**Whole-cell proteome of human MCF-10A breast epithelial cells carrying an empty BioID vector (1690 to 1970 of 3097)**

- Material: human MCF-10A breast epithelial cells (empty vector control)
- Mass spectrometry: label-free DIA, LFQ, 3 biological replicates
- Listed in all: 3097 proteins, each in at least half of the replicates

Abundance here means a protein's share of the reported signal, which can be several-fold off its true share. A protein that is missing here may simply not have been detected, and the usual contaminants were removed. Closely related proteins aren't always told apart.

| rank | gene | accession | protein name | abundance (ppm) | found in |
| --- | --- | --- | --- | --- | --- |
| 1690 | EIF2B3 | Q9NR50 | Translation initiation factor eIF2B subunit gamma | 52 | 3/3 |
| 1691 | WDR18 | Q9BV38 | WD repeat-containing protein 18 | 52 | 3/3 |
| 1692 | TIGAR | Q9NQ88 | Fructose-2,6-bisphosphatase TIGAR | 52 | 3/3 |
| 1693 | CDH3 | P22223 | Cadherin-3 | 52 | 3/3 |
| 1694 | XPO5 | Q9HAV4 | Exportin-5 | 52 | 3/3 |
| 1695 | HDDC2 | Q7Z4H3 | 5'-deoxynucleotidase HDDC2 | 52 | 3/3 |
| 1696 | ENOPH1 | Q9UHY7 | Enolase-phosphatase E1 | 52 | 3/3 |
| 1697 | NCBP1 | Q09161 | Nuclear cap-binding protein subunit 1 | 52 | 3/3 |
| 1698 | HBS1L | Q9Y450 | HBS1-like protein | 51 | 3/3 |
| 1699 | EMC1 | Q8N766 | ER membrane protein complex subunit 1 | 51 | 3/3 |
| 1700 | HMGB3 | O15347 | High mobility group protein B3 | 51 | 3/3 |
| 1701 | PPP1R12A | O14974 | Protein phosphatase 1 regulatory subunit 12A | 51 | 3/3 |
| 1702 | CHLSN | Q9BRJ6 | Protein cholesin | 51 | 3/3 |
| 1703 | RRM1 | P23921 | Ribonucleoside-diphosphate reductase large subunit | 51 | 3/3 |
| 1704 | NOP14 | P78316 | Nucleolar protein 14 | 51 | 3/3 |
| 1705 | CTSC | P53634 | Dipeptidyl peptidase 1 | 51 | 3/3 |
| 1706 | EXOSC10 | Q01780 | Exosome complex component 10 | 51 | 3/3 |
| 1707 | RBM12 | Q9NTZ6 | RNA-binding protein 12 | 51 | 3/3 |
| 1708 | NCAPG | Q9BPX3 | Condensin complex subunit 3 | 51 | 3/3 |
| 1709 | MRPL37 | Q9BZE1 | Large ribosomal subunit protein mL37 | 51 | 3/3 |
| 1710 | RALA | P11233 | Ras-related protein Ral-A | 51 | 3/3 |
| 1711 | MRPS9 | P82933 | Small ribosomal subunit protein uS9m | 51 | 3/3 |
| 1712 | SLC2A1 | P11166 | Solute carrier family 2, facilitated glucose transporter member 1 | 50 | 3/3 |
| 1713 | MMAB | Q96EY8 | Corrinoid adenosyltransferase MMAB | 50 | 3/3 |
| 1714 | ARHGEF1 | Q92888 | Rho guanine nucleotide exchange factor 1 | 50 | 3/3 |
| 1715 | MYCBP | Q99417 | c-Myc-binding protein | 50 | 3/3 |
| 1716 | SMU1 | Q2TAY7 | WD40 repeat-containing protein SMU1 | 50 | 3/3 |
| 1717 | ZPR1 | O75312 | Zinc finger protein ZPR1 | 50 | 3/3 |
| 1718 | RPA1 | P27694 | Replication protein A 70 kDa DNA-binding subunit | 50 | 3/3 |
| 1719 | MIPEP | Q99797 | Mitochondrial intermediate peptidase | 50 | 3/3 |
| 1720 | PLRG1 | O43660 | Pleiotropic regulator 1 | 50 | 3/3 |
| 1721 | ARPP19 | P56211 | cAMP-regulated phosphoprotein 19 | 50 | 3/3 |
| 1722 | UBXN1 | Q04323 | UBX domain-containing protein 1 | 50 | 3/3 |
| 1723 | TAX1BP3 | O14907 | Tax1-binding protein 3 | 50 | 3/3 |
| 1724 | ATP5MJ | P56378 | ATP synthase F(0) complex subunit j, mitochondrial | 50 | 3/3 |
| 1725 | ARL3 | P36405 | ADP-ribosylation factor-like protein 3 | 50 | 3/3 |
| 1726 | SF3B5 | Q9BWJ5 | Splicing factor 3B subunit 5 | 50 | 3/3 |
| 1727 | ALDH3A1 | P30838 | Aldehyde dehydrogenase, dimeric NADP-preferring | 50 | 3/3 |
| 1728 | NDUFS7 | O75251 | NADH dehydrogenase [ubiquinone] iron-sulfur protein 7, mitochondrial | 50 | 3/3 |
| 1729 | RBM28 | Q9NW13 | RNA-binding protein 28 | 50 | 3/3 |
| 1730 | BID | P55957 | BH3-interacting domain death agonist | 50 | 3/3 |
| 1731 | TMED7 | Q9Y3B3 | Transmembrane emp24 domain-containing protein 7 | 50 | 3/3 |
| 1732 | NDUFA2 | O43678 | NADH dehydrogenase [ubiquinone] 1 alpha subcomplex subunit 2 | 50 | 3/3 |
| 1733 | APPL1 | Q9UKG1 | DCC-interacting protein 13-alpha | 50 | 3/3 |
| 1734 | CEP170 | Q5SW79 | Centrosomal protein of 170 kDa | 50 | 3/3 |
| 1735 | MRPL11 | Q9Y3B7 | Large ribosomal subunit protein uL11m | 50 | 3/3 |
| 1736 | SYNE1 | Q8NF91 | Nesprin-1 | 49 | 3/3 |
| 1737 | CA2 | P00918 | Carbonic anhydrase 2 | 49 | 3/3 |
| 1738 | TMEM33 | P57088 | Transmembrane protein 33 | 49 | 3/3 |
| 1739 | DYNLT1 | P63172 | Dynein light chain Tctex-type 1 | 49 | 3/3 |
| 1740 | DIABLO | Q9NR28 | Diablo IAP-binding mitochondrial protein | 49 | 3/3 |
| 1741 | CAMK2D | Q13557 | Calcium/calmodulin-dependent protein kinase type II subunit delta | 49 | 3/3 |
| 1742 | YLPM1 | P49750 | YLP motif-containing protein 1 | 49 | 3/3 |
| 1743 | RIDA | P52758 | 2-iminobutanoate/2-iminopropanoate deaminase | 49 | 3/3 |
| 1744 | NOC3L | Q8WTT2 | Nucleolar complex protein 3 homolog | 49 | 3/3 |
| 1745 | SCARB2 | Q14108 | Lysosome membrane protein 2 | 49 | 3/3 |
| 1746 | ZMPSTE24 | O75844 | CAAX prenyl protease 1 homolog | 49 | 3/3 |
| 1747 | EXOSC6 | Q5RKV6 | Exosome complex component MTR3 | 49 | 3/3 |
| 1748 | USP10 | Q14694 | Ubiquitin carboxyl-terminal hydrolase 10 | 49 | 3/3 |
| 1749 | SPART | Q8N0X7 | Spartin | 49 | 3/3 |
| 1750 | GCLM | P48507 | Glutamate--cysteine ligase regulatory subunit | 48 | 3/3 |
| 1751 | WNK1 | Q9H4A3 | Serine/threonine-protein kinase WNK1 | 48 | 3/3 |
| 1752 | PPP2R5D | Q14738 | Serine/threonine-protein phosphatase 2A 56 kDa regulatory subunit delta isoform | 48 | 3/3 |
| 1753 | USP39 | Q53GS9 | Ubiquitin carboxyl-terminal hydrolase 39 | 48 | 3/3 |
| 1754 | DBT | P11182 | Lipoamide acyltransferase component of branched-chain alpha-keto acid dehydrogenase complex, mitochondrial | 48 | 3/3 |
| 1755 | DNAJC11 | Q9NVH1 | DnaJ homolog subfamily C member 11 | 48 | 3/3 |
| 1756 | SNX12 | Q9UMY4 | Sorting nexin-12 | 48 | 3/3 |
| 1757 | SLC39A14 | Q15043 | Metal cation symporter ZIP14 | 48 | 3/3 |
| 1758 | TOMM6 | Q96B49 | Mitochondrial import receptor subunit TOM6 homolog | 48 | 3/3 |
| 1759 | TIPRL | O75663 | TIP41-like protein | 48 | 3/3 |
| 1760 | CD81 | P60033 | CD81 antigen | 48 | 3/3 |
| 1761 | NRAS | P01111 | GTPase NRas | 48 | 3/3 |
| 1762 | MRPL45 | Q9BRJ2 | Large ribosomal subunit protein mL45 | 48 | 3/3 |
| 1763 | NDRG3 | Q9UGV2 | Protein NDRG3 | 48 | 3/3 |
| 1764 | POLDIP3 | Q9BY77 | Polymerase delta-interacting protein 3 | 48 | 3/3 |
| 1765 | ITPR3 | Q14573 | Inositol 1,4,5-trisphosphate-gated calcium channel ITPR3 | 48 | 3/3 |
| 1766 | RPF2 | Q9H7B2 | Ribosome production factor 2 homolog | 47 | 3/3 |
| 1767 | HDAC1 | Q13547 | Histone deacetylase 1 | 47 | 3/3 |
| 1768 | ATP13A1 | Q9HD20 | Endoplasmic reticulum transmembrane helix translocase | 47 | 3/3 |
| 1769 | CZIB | Q9NWV4 | CXXC motif containing zinc binding protein | 47 | 3/3 |
| 1770 | PML | P29590 | Protein PML | 47 | 3/3 |
| 1771 | MRPS5 | P82675 | Small ribosomal subunit protein uS5m | 47 | 3/3 |
| 1772 | PFN2 | P35080 | Profilin-2 | 47 | 3/3 |
| 1773 | PSMD9 | O00233 | 26S proteasome non-ATPase regulatory subunit 9 | 47 | 3/3 |
| 1774 | THUMPD1 | Q9NXG2 | THUMP domain-containing protein 1 | 47 | 3/3 |
| 1775 | CLIP1 | P30622 | CAP-Gly domain-containing linker protein 1 | 47 | 3/3 |
| 1776 | GIGYF2 | Q6Y7W6 | GRB10-interacting GYF protein 2 | 47 | 3/3 |
| 1777 | NDUFB4 | O95168 | NADH dehydrogenase [ubiquinone] 1 beta subcomplex subunit 4 | 47 | 3/3 |
| 1778 | WDR11 | Q9BZH6 | WD repeat-containing protein 11 | 47 | 2/3 |
| 1779 | GTF2F1 | P35269 | General transcription factor IIF subunit 1 | 47 | 3/3 |
| 1780 | GUK1 | Q16774 | Guanylate kinase | 47 | 3/3 |
| 1781 | HDGFL2 | Q7Z4V5 | Hepatoma-derived growth factor-related protein 2 | 47 | 3/3 |
| 1782 | SCAMP2 | O15127 | Secretory carrier-associated membrane protein 2 | 47 | 3/3 |
| 1783 | DLG1 | Q12959 | Disks large homolog 1 | 46 | 3/3 |
| 1784 | TBCD | Q9BTW9 | Tubulin-specific chaperone D | 46 | 3/3 |
| 1785 | MPZL1 | O95297 | Myelin protein zero-like protein 1 | 46 | 3/3 |
| 1786 | SAP18 | O00422 | Histone deacetylase complex subunit SAP18 | 46 | 3/3 |
| 1787 | STX7 | O15400 | Syntaxin-7 | 46 | 3/3 |
| 1788 | CEBPB | P17676 | CCAAT/enhancer-binding protein beta | 46 | 3/3 |
| 1789 | ZC3H15 | Q8WU90 | Zinc finger CCCH domain-containing protein 15 | 46 | 3/3 |
| 1790 | FKBP2 | P26885 | Peptidyl-prolyl cis-trans isomerase FKBP2 | 46 | 3/3 |
| 1791 | MRPS18B | Q9Y676 | Small ribosomal subunit protein mS40 | 46 | 3/3 |
| 1792 | LRPAP1 | P30533 | Alpha-2-macroglobulin receptor-associated protein | 46 | 3/3 |
| 1793 | CHMP5 | Q9NZZ3 | Charged multivesicular body protein 5 | 46 | 3/3 |
| 1794 | PSMB8 | P28062 | Proteasome subunit beta type-8 | 46 | 3/3 |
| 1795 | CD276 | Q5ZPR3 | CD276 antigen | 46 | 3/3 |
| 1796 | LIN7C | Q9NUP9 | Protein lin-7 homolog C | 46 | 3/3 |
| 1797 | VAMP8 | Q9BV40 | Vesicle-associated membrane protein 8 | 46 | 3/3 |
| 1798 | SACM1L | Q9NTJ5 | Phosphatidylinositol-3-phosphatase SAC1 | 46 | 3/3 |
| 1799 | PRRC1 | Q96M27 | Protein PRRC1 | 46 | 3/3 |
| 1800 | RHOG | P84095 | Rho-related GTP-binding protein RhoG | 46 | 3/3 |
| 1801 | CCDC86 | Q9H6F5 | Coiled-coil domain-containing protein 86 | 46 | 3/3 |
| 1802 | GGCT | O75223 | Gamma-glutamylcyclotransferase | 46 | 3/3 |
| 1803 | LARP4B | Q92615 | La-related protein 4B | 46 | 3/3 |
| 1804 | ALDH2 | P05091 | Aldehyde dehydrogenase, mitochondrial | 46 | 3/3 |
| 1805 | PPP3CA | Q08209 | Protein phosphatase 3 catalytic subunit alpha | 45 | 3/3 |
| 1806 | RAD21 | O60216 | Double-strand-break repair protein rad21 homolog | 45 | 3/3 |
| 1807 | PGM3 | O95394 | Phosphoacetylglucosamine mutase | 45 | 3/3 |
| 1808 | BMS1 | Q14692 | Ribosome biogenesis protein BMS1 homolog | 45 | 3/3 |
| 1809 | NDUFB3 | O43676 | NADH dehydrogenase [ubiquinone] 1 beta subcomplex subunit 3 | 45 | 3/3 |
| 1810 | TXLNG | Q9NUQ3 | Gamma-taxilin | 45 | 3/3 |
| 1811 | CTNNBL1 | Q8WYA6 | Beta-catenin-like protein 1 | 45 | 3/3 |
| 1812 | VWA8 | A3KMH1 | von Willebrand factor A domain-containing protein 8 | 45 | 3/3 |
| 1813 | PBK | Q96KB5 | Lymphokine-activated killer T-cell-originated protein kinase | 45 | 3/3 |
| 1814 | UNC45A | Q9H3U1 | Protein unc-45 homolog A | 45 | 3/3 |
| 1815 | NFIB | O00712 | Nuclear factor 1 B-type | 45 | 3/3 |
| 1816 | ZC3HAV1 | Q7Z2W4 | Zinc finger CCCH-type antiviral protein 1 | 45 | 3/3 |
| 1817 | PAIP1 | Q9H074 | Polyadenylate-binding protein-interacting protein 1 | 45 | 3/3 |
| 1818 | MRPL50 | Q8N5N7 | Large ribosomal subunit protein mL50 | 45 | 3/3 |
| 1819 | FHL2 | Q14192 | Four and a half LIM domains protein 2 | 45 | 3/3 |
| 1820 | CTBP2 | P56545 | C-terminal-binding protein 2 | 45 | 3/3 |
| 1821 | NLN | Q9BYT8 | Neurolysin, mitochondrial | 45 | 3/3 |
| 1822 | HINT2 | Q9BX68 | Adenosine 5'-monophosphoramidase HINT2 | 44 | 3/3 |
| 1823 | TOMM7 | Q9P0U1 | Mitochondrial import receptor subunit TOM7 homolog | 44 | 3/3 |
| 1824 | KGD4 | P82909 | Alpha-ketoglutarate dehydrogenase component 4 | 44 | 3/3 |
| 1825 | ATP6V1C1 | P21283 | V-type proton ATPase subunit C 1 | 44 | 3/3 |
| 1826 | COQ9 | O75208 | Ubiquinone biosynthesis protein COQ9, mitochondrial | 44 | 3/3 |
| 1827 | CHERP | Q8IWX8 | Calcium homeostasis endoplasmic reticulum protein | 44 | 3/3 |
| 1828 | COX17 | Q14061 | Cytochrome c oxidase copper chaperone | 44 | 3/3 |
| 1829 | PRPF4 | O43172 | U4/U6 small nuclear ribonucleoprotein Prp4 | 44 | 3/3 |
| 1830 | PRKAR1A | P10644 | cAMP-dependent protein kinase type I-alpha regulatory subunit | 44 | 3/3 |
| 1831 | ZNF326 | Q5BKZ1 | DBIRD complex subunit ZNF326 | 44 | 3/3 |
| 1832 | SRSF5 | Q13243 | Serine/arginine-rich splicing factor 5 | 44 | 3/3 |
| 1833 | ACADSB | P45954 | Short/branched chain specific acyl-CoA dehydrogenase, mitochondrial | 44 | 3/3 |
| 1834 | UBQLN4 | Q9NRR5 | Ubiquilin-4 | 43 | 3/3 |
| 1835 | UQCR10 | Q9UDW1 | Cytochrome b-c1 complex subunit 9 | 43 | 3/3 |
| 1836 | PRPF3 | O43395 | U4/U6 small nuclear ribonucleoprotein Prp3 | 43 | 3/3 |
| 1837 | KRR1 | Q13601 | KRR1 small subunit processome component homolog | 43 | 3/3 |
| 1838 | CYP51A1 | Q16850 | Lanosterol 14-alpha demethylase | 43 | 3/3 |
| 1839 | AFDN | P55196 | Afadin | 43 | 3/3 |
| 1840 | IMPA1 | P29218 | Inositol monophosphatase 1 | 43 | 3/3 |
| 1841 | MRPL38 | Q96DV4 | Large ribosomal subunit protein mL38 | 43 | 3/3 |
| 1842 | NDUFS5 | O43920 | NADH dehydrogenase [ubiquinone] iron-sulfur protein 5 | 43 | 3/3 |
| 1843 | POLR1G | O15446 | DNA-directed RNA polymerase I subunit RPA34 | 43 | 3/3 |
| 1844 | DAG1 | Q14118 | Dystroglycan 1 | 43 | 3/3 |
| 1845 | NUP43 | Q8NFH3 | Nucleoporin Nup43 | 43 | 3/3 |
| 1846 | TMCO1 | Q9UM00 | Calcium load-activated calcium channel | 43 | 3/3 |
| 1847 | ITGB6 | P18564 | Integrin beta-6 | 43 | 3/3 |
| 1848 | PPP6R3 | Q5H9R7 | Serine/threonine-protein phosphatase 6 regulatory subunit 3 | 43 | 3/3 |
| 1849 | RAC2 | P15153 | Ras-related C3 botulinum toxin substrate 2 | 43 | 3/3 |
| 1850 | RFC4 | P35249 | Replication factor C subunit 4 | 43 | 3/3 |
| 1851 | SH3KBP1 | Q96B97 | SH3 domain-containing kinase-binding protein 1 | 43 | 3/3 |
| 1852 | MTX2 | O75431 | Metaxin-2 | 43 | 3/3 |
| 1853 | PBDC1 | Q9BVG4 | Protein PBDC1 | 43 | 3/3 |
| 1854 | CBFB | Q13951 | Core-binding factor subunit beta | 43 | 3/3 |
| 1855 | GRB2 | P62993 | Growth factor receptor-bound protein 2 | 43 | 3/3 |
| 1856 | MAGOH | P61326 | Protein mago nashi homolog | 42 | 3/3 |
| 1857 | GPD1L | Q8N335 | Glycerol-3-phosphate dehydrogenase 1-like protein | 42 | 3/3 |
| 1858 | PMVK | Q15126 | Phosphomevalonate kinase | 42 | 3/3 |
| 1859 | SNRPB2 | P08579 | U2 small nuclear ribonucleoprotein B'' | 42 | 3/3 |
| 1860 | SLTM | Q9NWH9 | SAFB-like transcription modulator | 42 | 3/3 |
| 1861 | PDS5B | Q9NTI5 | Sister chromatid cohesion protein PDS5 homolog B | 42 | 3/3 |
| 1862 | GYS1 | P13807 | Glycogen [starch] synthase, muscle | 42 | 3/3 |
| 1863 | UBQLN2 | Q9UHD9 | Ubiquilin-2 | 42 | 3/3 |
| 1864 | NUFIP2 | Q7Z417 | FMR1-interacting protein NUFIP2 | 42 | 3/3 |
| 1865 | GPHN | Q9NQX3 | Gephyrin | 42 | 3/3 |
| 1866 | WBP11 | Q9Y2W2 | WW domain-binding protein 11 | 42 | 3/3 |
| 1867 | EIF2B2 | P49770 | Translation initiation factor eIF2B subunit beta | 42 | 3/3 |
| 1868 | ARFIP1 | P53367 | Arfaptin-1 | 42 | 3/3 |
| 1869 | NAPRT | Q6XQN6 | Nicotinate phosphoribosyltransferase | 42 | 3/3 |
| 1870 | MRPL13 | Q9BYD1 | Large ribosomal subunit protein uL13m | 42 | 3/3 |
| 1871 | NPLOC4 | Q8TAT6 | Nuclear protein localization protein 4 homolog | 42 | 3/3 |
| 1872 | TBRG4 | Q969Z0 | FAST kinase domain-containing protein 4 | 42 | 3/3 |
| 1873 | P4HA2 | O15460 | Prolyl 4-hydroxylase subunit alpha-2 | 42 | 3/3 |
| 1874 | TNPO3 | Q9Y5L0 | Transportin-3 | 42 | 3/3 |
| 1875 | CSK | P41240 | Tyrosine-protein kinase CSK | 41 | 3/3 |
| 1876 | RHOT2 | Q8IXI1 | Mitochondrial Rho GTPase 2 | 41 | 3/3 |
| 1877 | DNMT1 | P26358 | DNA (cytosine-5)-methyltransferase 1 | 41 | 3/3 |
| 1878 | TMEM205 | Q6UW68 | Transmembrane protein 205 | 41 | 3/3 |
| 1879 | TOP2B | Q02880 | DNA topoisomerase 2-beta | 41 | 3/3 |
| 1880 | AP3M1 | Q9Y2T2 | AP-3 complex subunit mu-1 | 41 | 3/3 |
| 1881 | TUBB2B | Q9BVA1 | Tubulin beta-2B chain | 41 | 3/3 |
| 1882 | VCPIP1 | Q96JH7 | Deubiquitinating protein VCPIP1 | 41 | 2/3 |
| 1883 | TBCB | Q99426 | Tubulin-folding cofactor B | 41 | 3/3 |
| 1884 | NEDD8 | Q15843 | Ubiquitin-like protein NEDD8 | 41 | 3/3 |
| 1885 | BCKDHA | P12694 | 2-oxoisovalerate dehydrogenase subunit alpha, mitochondrial | 41 | 3/3 |
| 1886 | NDUFB9 | Q9Y6M9 | NADH dehydrogenase [ubiquinone] 1 beta subcomplex subunit 9 | 41 | 3/3 |
| 1887 | EGFR | P00533 | Epidermal growth factor receptor | 41 | 3/3 |
| 1888 | EIF4A2 | Q14240 | Eukaryotic initiation factor 4A-II | 41 | 3/3 |
| 1889 | UBA3 | Q8TBC4 | NEDD8-activating enzyme E1 catalytic subunit | 41 | 3/3 |
| 1890 | PMM2 | O15305 | Phosphomannomutase 2 | 41 | 3/3 |
| 1891 | EMC2 | Q15006 | ER membrane protein complex subunit 2 | 41 | 3/3 |
| 1892 | PALLD | Q8WX93 | Palladin | 41 | 3/3 |
| 1893 | POLE3 | Q9NRF9 | DNA polymerase epsilon subunit 3 | 41 | 3/3 |
| 1894 | NPTN | Q9Y639 | Neuroplastin | 41 | 3/3 |
| 1895 | RAB5A | P20339 | Ras-related protein Rab-5A | 40 | 3/3 |
| 1896 | MRPS25 | P82663 | Small ribosomal subunit protein mS25 | 40 | 3/3 |
| 1897 | GTF2F2 | P13984 | General transcription factor IIF subunit 2 | 40 | 3/3 |
| 1898 | NCAPH | Q15003 | Condensin complex subunit 2 | 40 | 3/3 |
| 1899 | MRPL44 | Q9H9J2 | Large ribosomal subunit protein mL44 | 40 | 3/3 |
| 1900 | SCPEP1 | Q9HB40 | Retinoid-inducible serine carboxypeptidase | 40 | 3/3 |
| 1901 | COQ8A | Q8NI60 | Atypical kinase COQ8A, mitochondrial | 40 | 3/3 |
| 1902 | RANBP3 | Q9H6Z4 | Ran-binding protein 3 | 40 | 3/3 |
| 1903 | ZC3H14 | Q6PJT7 | Zinc finger CCCH domain-containing protein 14 | 40 | 3/3 |
| 1904 | GGH | Q92820 | Gamma-glutamyl hydrolase | 40 | 3/3 |
| 1905 | PTPN12 | Q05209 | Tyrosine-protein phosphatase non-receptor type 12 | 40 | 3/3 |
| 1906 | ARMT1 | Q9H993 | Damage-control phosphatase ARMT1 | 40 | 3/3 |
| 1907 | TATDN1 | Q6P1N9 | Deoxyribonuclease TATDN1 | 40 | 3/3 |
| 1908 | TBL1XR1 | Q9BZK7 | F-box-like/WD repeat-containing protein TBL1XR1 | 40 | 3/3 |
| 1909 | DERA | Q9Y315 | Deoxyribose-phosphate aldolase | 40 | 3/3 |
| 1910 | EPS15L1 | Q9UBC2 | Epidermal growth factor receptor substrate 15-like 1 | 40 | 3/3 |
| 1911 | LAS1L | Q9Y4W2 | Ribosomal biogenesis protein LAS1L | 40 | 3/3 |
| 1912 | LSM2 | Q9Y333 | U6 snRNA-associated Sm-like protein LSm2 | 40 | 3/3 |
| 1913 | GIPC1 | O14908 | PDZ domain-containing protein GIPC1 | 40 | 3/3 |
| 1914 | TMED5 | Q9Y3A6 | Transmembrane emp24 domain-containing protein 5 | 40 | 3/3 |
| 1915 | SCO2 | O43819 | Protein SCO2 homolog, mitochondrial | 40 | 3/3 |
| 1916 | EPS15 | P42566 | Epidermal growth factor receptor substrate 15 | 39 | 3/3 |
| 1917 | RBM10 | P98175 | RNA-binding protein 10 | 39 | 3/3 |
| 1918 | POLR1D | P0DPB6 | DNA-directed RNA polymerases I and III subunit RPAC2 | 39 | 3/3 |
| 1919 | CPSF7 | Q8N684 | Cleavage and polyadenylation specificity factor subunit 7 | 39 | 3/3 |
| 1920 | GOLGB1 | Q14789 | Golgin subfamily B member 1 | 39 | 3/3 |
| 1921 | EDF1 | O60869 | Endothelial differentiation-related factor 1 | 39 | 3/3 |
| 1922 | PKN2 | Q16513 | Serine/threonine-protein kinase N2 | 39 | 3/3 |
| 1923 | ICAM1 | P05362 | Intercellular adhesion molecule 1 | 39 | 3/3 |
| 1924 | POLDIP2 | Q9Y2S7 | Polymerase delta-interacting protein 2 | 39 | 3/3 |
| 1925 | HLA-C | P10321 | HLA class I histocompatibility antigen, C alpha chain | 39 | 3/3 |
| 1926 | MRPL15 | Q9P015 | Large ribosomal subunit protein uL15m | 39 | 3/3 |
| 1927 | EPB41 | P11171 | Protein 4.1 | 39 | 3/3 |
| 1928 | TAGLN | Q01995 | Transgelin | 39 | 3/3 |
| 1929 | PCM1 | Q15154 | Pericentriolar material 1 protein | 39 | 3/3 |
| 1930 | DHRS7 | Q9Y394 | Dehydrogenase/reductase SDR family member 7 | 39 | 3/3 |
| 1931 | SAR1B | Q9Y6B6 | Small COPII coat GTPase SAR1B | 39 | 3/3 |
| 1932 | PCBD1 | P61457 | Pterin-4-alpha-carbinolamine dehydratase | 39 | 3/3 |
| 1933 | DDX47 | Q9H0S4 | Probable ATP-dependent RNA helicase DDX47 | 39 | 3/3 |
| 1934 | DNAJC3 | Q13217 | DnaJ homolog subfamily C member 3 | 39 | 2/3 |
| 1935 | MRPL46 | Q9H2W6 | Large ribosomal subunit protein mL46 | 39 | 3/3 |
| 1936 | PPP3R1 | P63098 | Calcineurin subunit B type 1 | 38 | 3/3 |
| 1937 | PDLIM7 | Q9NR12 | PDZ and LIM domain protein 7 | 38 | 3/3 |
| 1938 | CISD1 | Q9NZ45 | CDGSH iron-sulfur domain-containing protein 1 | 38 | 3/3 |
| 1939 | ZNRD2 | O60232 | Protein ZNRD2 | 38 | 3/3 |
| 1940 | UFD1 | Q92890 | Ubiquitin recognition factor in ER-associated degradation protein 1 | 38 | 3/3 |
| 1941 | HSPBP1 | Q9NZL4 | Hsp70-binding protein 1 | 38 | 3/3 |
| 1942 | TSNAX | Q99598 | Translin-associated protein X | 38 | 2/3 |
| 1943 | RAB8A | P61006 | Ras-related protein Rab-8A | 38 | 3/3 |
| 1944 | STK26 | Q9P289 | Serine/threonine-protein kinase 26 | 38 | 3/3 |
| 1945 | SEC16A | O15027 | Protein transport protein Sec16A | 38 | 3/3 |
| 1946 | MAPK14 | Q16539 | Mitogen-activated protein kinase 14 | 38 | 3/3 |
| 1947 | LRP1 | Q07954 | Prolow-density lipoprotein receptor-related protein 1 | 38 | 3/3 |
| 1948 | MRPS16 | Q9Y3D3 | Small ribosomal subunit protein bS16m | 38 | 3/3 |
| 1949 | MRPL39 | Q9NYK5 | Large ribosomal subunit protein mL39 | 38 | 3/3 |
| 1950 | DOHH | Q9BU89 | Deoxyhypusine hydroxylase | 38 | 3/3 |
| 1951 | SH3PXD2B | A1X283 | SH3 and PX domain-containing protein 2B | 38 | 3/3 |
| 1952 | MVK | Q03426 | Mevalonate kinase | 38 | 3/3 |
| 1953 | AP1G1 | O43747 | AP-1 complex subunit gamma-1 | 38 | 3/3 |
| 1954 | NUBP1 | P53384 | Cytosolic Fe-S cluster assembly factor NUBP1 | 38 | 3/3 |
| 1955 | NUP107 | P57740 | Nuclear pore complex protein Nup107 | 38 | 3/3 |
| 1956 | TAPBP | O15533 | Tapasin | 38 | 3/3 |
| 1957 | ADNP | Q9H2P0 | Activity-dependent neuroprotector homeobox protein | 38 | 3/3 |
| 1958 | EMC7 | Q9NPA0 | Endoplasmic reticulum membrane protein complex subunit 7 | 38 | 3/3 |
| 1959 | DCUN1D1 | Q96GG9 | DCN1-like protein 1 | 38 | 3/3 |
| 1960 | MRPL28 | Q13084 | Large ribosomal subunit protein bL28m | 38 | 3/3 |
| 1961 | FTH1 | P02794 | Ferritin heavy chain | 37 | 3/3 |
| 1962 | HEXIM1 | O94992 | Protein HEXIM1 | 37 | 3/3 |
| 1963 | GHITM | Q9H3K2 | Growth hormone-inducible transmembrane protein | 37 | 3/3 |
| 1964 | FHL1 | Q13642 | Four and a half LIM domains protein 1 | 37 | 3/3 |
| 1965 | DDI2 | Q5TDH0 | Protein DDI1 homolog 2 | 37 | 3/3 |
| 1966 | SART1 | O43290 | U4/U6.U5 tri-snRNP-associated protein 1 | 37 | 3/3 |
| 1967 | IK | Q13123 | Protein Red | 37 | 3/3 |
| 1968 | DNTTIP2 | Q5QJE6 | Deoxynucleotidyltransferase terminal-interacting protein 2 | 37 | 3/3 |
| 1969 | LGMN | Q99538 | Legumain | 37 | 3/3 |
| 1970 | FAHD1 | Q6P587 | Oxaloacetate tautomerase FAHD1, mitochondrial | 37 | 3/3 |